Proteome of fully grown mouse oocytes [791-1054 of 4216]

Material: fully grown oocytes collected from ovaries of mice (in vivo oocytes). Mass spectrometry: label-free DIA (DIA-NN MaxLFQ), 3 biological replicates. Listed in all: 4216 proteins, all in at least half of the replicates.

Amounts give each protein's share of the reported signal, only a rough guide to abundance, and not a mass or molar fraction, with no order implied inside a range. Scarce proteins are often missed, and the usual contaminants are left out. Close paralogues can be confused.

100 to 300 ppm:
• Acaa1a (Acetyl-Coenzyme A acyltransferase 1A) [H3BJZ9]
• Acad10 (Acyl-CoA dehydrogenase family member 10) [Q8K370]
• Acad9 (Complex I assembly factor ACAD9, mitochondrial) [Q8JZN5]
• Acads (Short-chain specific acyl-CoA dehydrogenase, mitochondrial) [Q07417]
• Ada (Adenosine deaminase) [P03958]
• Alb (Albumin) [P07724]
• Ankle2 (Ankyrin repeat and LEM domain-containing protein 2) [Q6P1H6]
• Ap1m2 (AP-1 complex subunit mu-2) [A0A0R4J1L4]
• Apool (MICOS complex subunit Mic27) [Q78IK4]
• Atp2c1 (Calcium-transporting ATPase type 2C member 1) [Q80XR2]
• Atp5po (ATP synthase peripheral stalk subunit OSCP, mitochondrial) [Q9DB20]
• Atp6v1a (V-type proton ATPase catalytic subunit A) [P50516]
• Cmas (N-acylneuraminate cytidylyltransferase) [Q99KK2]
• Cpa1 (Carboxypeptidase A1) [Q7TPZ8]
• Crkl (Crk-like protein) [P47941]
• Cul4a (Cullin-4A) [Q3TCH7]
• Cyfip1 (Cytoplasmic FMR1-interacting protein 1) [Q7TMB8]
• Czib (CXXC motif containing zinc binding protein) [Q8BHG2]
• Dlst (Dihydrolipoyllysine-residue succinyltransferase component of 2-oxoglutarate dehydrogenase complex, mitochondrial) [Q9D2G2]
• Dnajc19 (Mitochondrial import inner membrane translocase subunit TIM14) [Q9CQV7]
• Eftud2 (116 kDa U5 small nuclear ribonucleoprotein component) [O08810]
• Eif1 (Eukaryotic translation initiation factor 1) [P48024]
• Eif3d (Eukaryotic translation initiation factor 3 subunit D) [O70194]
• Eif3g (Eukaryotic translation initiation factor 3 subunit G) [Q9Z1D1]
• Fbp2 (Fructose-1,6-bisphosphatase isozyme 2) [P70695]
• Fdft1 (Squalene synthase) [P53798]
• Flna (Filamin-A) [Q8BTM8]
• Fus (RNA-binding protein FUS) [P56959]
• Fxn (Frataxin, mitochondrial) [O35943]
• Get4 (Golgi to ER traffic protein 4 homolog) [Q9D1H7]
• Gfer (FAD-linked sulfhydryl oxidase ALR) [P56213]
• Gpaa1 (GPI-anchor transamidase component GPAA1) [Q9WTK3]
• Gsr (Glutathione reductase, mitochondrial) [P47791]
• Hnrnpk (Heterogeneous nuclear ribonucleoprotein K) [H3BKD0]
• Hnrnpm (Heterogeneous nuclear ribonucleoprotein M) [Q9D0E1]
• Hook1 (Protein Hook homolog 1) [Q8BIL5]
• Hsd17b7 (3-keto-steroid reductase/17-beta-hydroxysteroid dehydrogenase 7) [O88736]
• Iqgap1 (Ras GTPase-activating-like protein IQGAP1) [Q9JKF1]
• Itsn2 (Intersectin 2) [B2RR82]
• Ivd (Isovaleryl-CoA dehydrogenase, mitochondrial) [Q9JHI5]
• Jup (Junction plakoglobin) [Q02257]
• Kpna4 (Importin subunit alpha-3) [O35343]
• Lactb (Serine beta-lactamase-like protein LACTB, mitochondrial) [Q9EP89]
• Mapk8 (Mitogen-activated protein kinase 8) [Q91Y86]
• Me2 (NAD-dependent malic enzyme, mitochondrial) [Q99KE1]
• Med15 (Mediator of RNA polymerase II transcription subunit 15) [Q924H2]
• Mms19 (MMS19 nucleotide excision repair protein homolog) [Q9D071]
• Mtap (S-methyl-5'-thioadenosine phosphorylase) [Q9CQ65]
• Myh10 (Myosin-10) [Q3UH59]
• Myo18a (Unconventional myosin-XVIIIa) [Q9JMH9]
• Myo1e (Unconventional myosin-Ie) [E9Q634]
• Nfs1 (Cysteine desulfurase) [Q9Z1J3]
• Nherf1 (Na(+)/H(+) exchange regulatory cofactor NHE-RF1) [P70441]
• Nln (Neurolysin, mitochondrial) [A0A286YD12]
• Nme1 (Nucleoside diphosphate kinase A) [P15532]
• Nomo1 (BOS complex subunit NOMO1) [Q6GQT9]
• Nrdc (Nardilysin) [Q8BHG1]
• Pabpc1 (Polyadenylate-binding protein 1) [P29341]
• Parp4 (Protein mono-ADP-ribosyltransferase PARP4) [E9PYK3]
• Pde6d (Retinal rod rhodopsin-sensitive cGMP 3',5'-cyclic phosphodiesterase subunit delta) [O55057]
• Pdhx (Pyruvate dehydrogenase protein X component, mitochondrial) [Q8BKZ9]
• Pdpk1 (3-phosphoinositide-dependent protein kinase 1) [Q9Z2A0]
• Phpt1 (14 kDa phosphohistidine phosphatase) [Q9DAK9]
• Picalm (Phosphatidylinositol-binding clathrin assembly protein) [Q7M6Y3]
• Pigs (GPI-anchor transamidase component PIGS) [Q6PD26]
• Pik3cd (Phosphatidylinositol 4,5-bisphosphate 3-kinase catalytic subunit delta isoform) [B0QZL5]
• Plxnb2 (Plexin-B2) [B2RXS4]
• Ppa2 (Inorganic pyrophosphatase 2, mitochondrial) [Q91VM9]
• Ppme1 (Protein phosphatase methylesterase 1) [Q8BVQ5]
• Preb (Guanine nucleotide-exchange factor SEC12) [Q9WUQ2]
• Pygb (Glycogen phosphorylase, brain form) [Q8CI94]
• Rab27a (Ras-related protein Rab-27A) [Q9ERI2]
• Rab32 (Ras-related protein Rab-32) [Q9CZE3]
• Ranbp1 (Ran-specific GTPase-activating protein) [P34022]
• Rangap1 (Ran GTPase-activating protein 1) [P46061]
• Rnf14 (E3 ubiquitin-protein ligase RNF14) [Q9JI90]
• Rpl30 (Large ribosomal subunit protein eL30) [P62889]
• Rps20 (Small ribosomal subunit protein uS10) [P60867]
• Sars1 (Serine--tRNA ligase, cytoplasmic) [Q8C483]
• Septin11 (Septin-11) [Q8C1B7]
• Slc27a1 (Long-chain fatty acid transport protein 1) [Q60714]
• Slc7a5 (Large neutral amino acids transporter small subunit 1) [Q9Z127]
• Snap29 (Synaptosomal-associated protein 29) [Q9ERB0]
• Snd1 (Staphylococcal nuclease domain-containing protein 1) [Q78PY7]
• Sorbs1 (Sorbin and SH3 domain-containing protein 1) [Q62417]
• Sucla2 (Succinate--CoA ligase [ADP-forming] subunit beta, mitochondrial) [Q9Z2I9]
• Tdrd1 (Tudor domain-containing protein 1) [Q99MV1]
• Tdrkh (Tudor and KH domain-containing protein) [Q80VL1]
• Tjp1 (Tight junction protein 1) [P39447]
• Tmem126a (Transmembrane protein 126A) [Q9D8Y1]
• Tmt1a3 (Thiol methyltransferase 1A3) [G3X9G9]
• Trap1 (Heat shock protein 75 kDa, mitochondrial) [Q9CQN1]
• Trip13 (Pachytene checkpoint protein 2 homolog) [Q3UA06]
• Tubg1 (Tubulin gamma-1 chain) [P83887]
• Uggt1 (UDP-glucose:glycoprotein glucosyltransferase 1) [Q6P5E4]
• Uqcc2 (Ubiquinol-cytochrome c reductase complex assembly factor 2) [Q9CQY6]
• Ythdf2 (YTH domain-containing family protein 2) [Q91YT7]
• Zp1 (Zona pellucida sperm-binding protein 1) [Q62005]

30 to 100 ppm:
• Abcb6 (ATP-binding cassette sub-family B member 6) [Q9DC29]
• Abcd3 (ATP-binding cassette sub-family D member 3) [P55096]
• Acot9 (Acyl-coenzyme A thioesterase 9, mitochondrial) [Q9R0X4]
• Actr10 (Actin-related protein 10) [Q9QZB7]
• Akt3 (RAC-gamma serine/threonine-protein kinase) [Q9WUA6]
• Amacr (Alpha-methylacyl-CoA racemase) [O09174]
• Amdhd2 (N-acetylglucosamine-6-phosphate deacetylase) [Q8JZV7]
• Ap1m1 (AP-1 complex subunit mu-1) [P35585]
• Ap2b1 (AP-2 complex subunit beta) [Q9DBG3]
• Ap2s1 (AP-2 complex subunit sigma) [P62743]
• Ap3d1 (AP-3 complex subunit delta-1) [O54774]
• Arpc3 (Actin-related protein 2/3 complex subunit 3) [Q9JM76]
• Atp5me (ATP synthase F(0) complex subunit e, mitochondrial) [Q06185]
• Banf1 (Barrier-to-autointegration factor) [O54962]
• Bin2 (Bridging integrator 2) [S4R1B8]
• Bpnt1 (3'(2'),5'-bisphosphate nucleotidase 1) [A0A1B0GRV0]
• Bub3 (Mitotic checkpoint protein BUB3) [Q9WVA3]
• Cacybp (Calcyclin-binding protein) [Q9CXW3]
• Calb1 (Calbindin) [P12658]
• Caprin2 (Caprin-2) [Q05A80]
• Cdc37 (Hsp90 co-chaperone Cdc37) [Q61081]
• Chchd3 (MICOS complex subunit Mic19) [Q9CRB9]
• Chdh (Choline dehydrogenase, mitochondrial) [Q8BJ64]
• Chmp3 (Charged multivesicular body protein 3) [Q9CQ10]
• Cit (Citron Rho-interacting kinase) [P49025]
• Clint1 (Clathrin interactor 1) [Q5SUH6]
• Clns1a (Methylosome subunit pICln) [Q923F1]
• Clptm1 (Putative lipid scramblase CLPTM1) [Q8VBZ3]
• Cobll1 (Cordon-bleu protein-like 1) [Q3UMF0]
• Cops5 (COP9 signalosome complex subunit 5) [O35864]
• Cox7a2 (Cytochrome c oxidase subunit 7A2, mitochondrial) [P48771]
• Ctsd (Cathepsin D) [P18242]
• Cttn (Src substrate cortactin) [Q60598]
• Cul2 (Cullin-2) [Q9D4H8]
• Dcaf11 (DDB1- and CUL4-associated factor 11) [Q91VU6]
• Dctn2 (Dynactin subunit 2) [Q99KJ8]
• Dnajc11 (DnaJ homolog subfamily C member 11) [Q5U458]
• Dynlt1 (Dynein light chain Tctex-type 1) [P51807]
• Eefsec (Selenocysteine-specific elongation factor) [Q9JHW4]
• Eif4e (Eukaryotic translation initiation factor 4E) [P63073]
• Eif4g2 (Eukaryotic translation initiation factor 4 gamma 2) [Q62448]
• Elavl1 (ELAV-like protein 1) [P70372]
• Exoc1 (Exocyst complex component 1) [Q8R3S6]
• Fam114a2 (Protein FAM114A2) [Q8VE88]
• Fam3c (Protein FAM3C) [Q91VU0]
• Fasn (Fatty acid synthase) [P19096]
• Fbxl20 (F-box/LRR-repeat protein 20) [Q9CZV8]
• Fbxw11 (F-box/WD repeat-containing protein 11) [Q5SRY7]
• Fip1l1 (Pre-mRNA 3'-end-processing factor FIP1) [Q9D824]
• Fnta (Protein farnesyltransferase/geranylgeranyltransferase type-1 subunit alpha) [Q61239]
• Ftdc1 (Ferritin) [Q3UWK9]
• Gcat (2-amino-3-ketobutyrate coenzyme A ligase, mitochondrial) [O88986]
• Gdi1 (Rab GDP dissociation inhibitor alpha) [P50396]
• Gfpt1 (Glutamine--fructose-6-phosphate aminotransferase [isomerizing] 1) [P47856]
• Glod4 (Glyoxalase domain-containing protein 4) [Q9CPV4]
• Glrx5 (Glutaredoxin-related protein 5, mitochondrial) [Q80Y14]
• Glud1 (Glutamate dehydrogenase 1, mitochondrial) [P26443]
• Grpel1 (GrpE protein homolog 1, mitochondrial) [Q99LP6]
• Gspt2 (Eukaryotic peptide chain release factor GTP-binding subunit ERF3B) [Q149F3]
• Gtse1 (G2 and S phase-expressed protein 1) [Q8R080]
• Hbs1l (HBS1-like protein) [Q69ZS7]
• Hdac6 (Protein deacetylase HDAC6) [Q9Z2V5]
• Hsd17b8 ((3R)-3-hydroxyacyl-CoA dehydrogenase) [G3UX44]
• Idh3g (Isocitrate dehydrogenase [NAD] subunit gamma 1, mitochondrial) [P70404]
• Igf2bp3 (Insulin-like growth factor 2 mRNA-binding protein 3) [Q9CPN8]
• Itpa (Inosine triphosphate pyrophosphatase) [Q9D892]
• Itpr1 (Inositol 1,4,5-trisphosphate-gated calcium channel ITPR1) [P11881]
• Kdm2b (Lysine-specific demethylase 2B) [D3YVU7]
• Kif13b (Kinesin family member 13B) [A0A286YCV9]
• Kif23 (Kinesin-like protein KIF23) [E9Q5G3]
• Lrpprc (Leucine-rich PPR motif-containing protein, mitochondrial) [Q6PB66]
• Lrrfip2 (Leucine-rich repeat flightless-interacting protein 2) [A0A1L1SSC0]
• Lzic (Protein LZIC) [Q8K3C3]
• Mad2l1 (Mitotic spindle assembly checkpoint protein MAD2A) [Q9Z1B5]
• Map1b (Microtubule-associated protein 1B) [P14873]
• Mapre1 (Microtubule-associated protein RP/EB family member 1) [Q61166]
• Mat1a (S-adenosylmethionine synthase isoform type-1) [Q91X83]
• Mcm2 (DNA replication licensing factor MCM2) [P97310]
• Mcm4 (DNA replication licensing factor MCM4) [P49717]
• Mcm6 (DNA replication licensing factor MCM6) [P97311]
• Mff (Mitochondrial fission factor) [Q6PCP5]
• Mfn1 (Mitofusin-1) [Q811U4]
• Mia3 (Transport and Golgi organization protein 1 homolog) [Q8BI84]
• Mindy3 (Ubiquitin carboxyl-terminal hydrolase MINDY-3) [Q9CV28]
• Mtco2 (Cytochrome c oxidase subunit 2) [P00405]
• Mtmr9 (Myotubularin-related protein 9) [Q9Z2D0]
• Mtpn (Myotrophin) [P62774]
• Mtx2 (Metaxin-2) [O88441]
• Myo10 (Unconventional myosin-X) [F8VQB6]
• Naalad2 (N-acetylated-alpha-linked acidic dipeptidase 2) [Q9CZR2]
• Nbas (Neuroblastoma amplified sequence) [E9Q411]
• Nck1 (SH2/SH3 adapter protein Nck1) [Q99M51]
• Ndufa13 (NADH dehydrogenase [ubiquinone] 1 alpha subcomplex subunit 13) [Q9ERS2]
• Ndufs2 (NADH dehydrogenase [ubiquinone] iron-sulfur protein 2, mitochondrial) [Q91WD5]
• Nfu1 (NFU1 iron-sulfur cluster scaffold homolog, mitochondrial) [Q9QZ23]
• Nlrp4e (NACHT, LRR and PYD domains-containing protein 4E) [Q66X19]
• Npc1 (NPC intracellular cholesterol transporter 1) [O35604]
• Oas1c (Inactive 2'-5' oligoadenylate synthetase 1C) [Q924S2]
• Ociad1 (OCIA domain-containing protein 1) [Q9CRD0]
• Ola1 (Obg-like ATPase 1) [Q9CZ30]
• Os9 (Protein OS-9) [Q8K2C7]
• Oxct1 (Succinyl-CoA:3-ketoacid coenzyme A transferase 1, mitochondrial) [Q9D0K2]
• Oxsr1 (Serine/threonine-protein kinase OSR1) [Q6P9R2]
• Parp1 (Poly [ADP-ribose] polymerase) [Q921K2]
• Pcca (Propionyl-CoA carboxylase alpha chain, mitochondrial) [Q91ZA3]
• Pdap1 (28 kDa heat- and acid-stable phosphoprotein) [Q3UHX2]
• Pex5 (Peroxisomal targeting signal 1 receptor) [O09012]
• Pfas (Phosphoribosylformylglycinamidine synthase) [Q5SUR0]
• Pgm2 (Phosphopentomutase) [Q7TSV4]
• Pik3r1 (Phosphatidylinositol 3-kinase regulatory subunit alpha) [P26450]
• Pisd (Phosphatidylserine decarboxylase proenzyme, mitochondrial) [Q8BSF4]
• Polr2d (DNA-directed RNA polymerase II subunit RPB4) [Q9D7M8]
• Por (NADPH--cytochrome P450 reductase) [P37040]
• Ppp1ca (Serine/threonine-protein phosphatase PP1-alpha catalytic subunit) [P62137]
• Prkcsh (Glucosidase 2 subunit beta) [O08795]
• Prmt1 (type I protein arginine methyltransferase) [A0A171KXD3]
• Prpf19 (Pre-mRNA-processing factor 19) [Q99KP6]
• Psmd12 (26S proteasome non-ATPase regulatory subunit 12) [Q9D8W5]
• Ptgfrn (Prostaglandin F2 receptor negative regulator) [Q9WV91]
• Ptpn11 (Tyrosine-protein phosphatase non-receptor type 11) [P35235]
• Rab4b (Ras-related protein Rab-4B) [Q91ZR1]
• Rab5a (Ras-related protein Rab-5A) [Q9CQD1]
• Rab8a (Ras-related protein Rab-8A) [P55258]
• Rabggta (Geranylgeranyl transferase type-2 subunit alpha) [Q9JHK4]
• Rfk (Riboflavin kinase) [Q8CFV9]
• Rmdn1 (Regulator of microtubule dynamics protein 1) [Q9DCV4]
• Rnh1 (Ribonuclease inhibitor) [Q91VI7]
• Rps6ka3 (Ribosomal protein S6 kinase alpha-3) [P18654]
• Rps9 (Small ribosomal subunit protein uS4) [Q6ZWN5]
• Rragc (Ras-related GTP-binding protein C) [Q99K70]
• Rrm2b (Ribonucleoside-diphosphate reductase subunit M2 B) [Q6PEE3]
• S2bpcox16 (Cytochrome c oxidase assembly protein COX16 homolog, mitochondrial) [E9PVN6]
• Samhd1 (Deoxynucleoside triphosphate triphosphohydrolase SAMHD1) [Q60710]
• Sec31a (Protein transport protein Sec31A) [Q3UPL0]
• Shmt2 (Serine hydroxymethyltransferase, mitochondrial) [Q9CZN7]
• Ski (Ski oncogene) [B1AUF1]
• Slc25a15 (Mitochondrial ornithine transporter 1) [Q9WVD5]
• Smad2 (Mothers against decapentaplegic homolog 2) [Q62432]
• Smap2 (Stromal membrane-associated protein 2) [Q7TN29]
• Srp9 (Signal recognition particle 9 kDa protein) [P49962]
• Srprb (Signal recognition particle receptor subunit beta) [P47758]
• Srrm2 (Serine/arginine repetitive matrix protein 2) [Q8BTI8]
• Srsf1 (Serine/arginine-rich splicing factor 1) [Q6PDM2]
• Ssb (Lupus La protein homolog) [P32067]
• Ssbp1 (Single-stranded DNA-binding protein) [Q8R2K3]
• Stt3b (Dolichyl-diphosphooligosaccharide--protein glycosyltransferase subunit STT3B) [Q3TDQ1]
• Swi5 (DNA repair protein SWI5 homolog) [Q8K3D3]
• Taldo1 (Transaldolase) [Q93092]
• Tars1 (Threonine--tRNA ligase 1, cytoplasmic) [Q9D0R2]
• Tax1bp1 (Tax1-binding protein 1 homolog) [Q3UKC1]
• Tln2 (Talin 2) [A0A1L1SQ51]
• Tm7sf3 (Transmembrane 7 superfamily member 3) [Q9CRG1]
• Tmed9 (Transmembrane emp24 domain-containing protein 9) [Q99KF1]
• Tmem168 (Transmembrane protein 168) [Q91VX9]
• Tnpo1 (Transportin-1) [Q8BFY9]
• Tomm40 (Mitochondrial import receptor subunit TOM40 homolog) [Q9QYA2]
• Tpd52l2 (Tumor protein D54) [Q9CYZ2]
• Trappc11 (Trafficking protein particle complex subunit 11) [B2RXC1]
• Trappc3 (Trafficking protein particle complex subunit 3) [O55013]
• Ttll12 (Tubulin--tyrosine ligase-like protein 12) [Q3UDE2]
• Tusc3 (Dolichyl-diphosphooligosaccharide--protein glycosyltransferase subunit TUSC3) [Q8BTV1]
• Uqcrc1 (Cytochrome b-c1 complex subunit 1, mitochondrial) [Q9CZ13]
• Uqcrc2 (Cytochrome b-c1 complex subunit 2, mitochondrial) [Q9DB77]
• Urod (Uroporphyrinogen decarboxylase) [P70697]
• Vti1b (Vesicle transport through interaction with t-SNAREs homolog 1B) [Q91XH6]
• Zfand6 (AN1-type zinc finger protein 6) [A0A140LIM2]